## Cavia porcellus Uncharacterized protein (RAB11B)

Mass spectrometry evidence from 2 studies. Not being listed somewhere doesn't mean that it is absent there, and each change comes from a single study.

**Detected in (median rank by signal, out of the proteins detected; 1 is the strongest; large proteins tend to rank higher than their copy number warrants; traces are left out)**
- choroid	#420 of 6700 (1 study)
- cochlea	#270 of 1300 (1 study)
- retina	#610 of 6600 (1 study)
- sclera	#730 of 6100 (1 study)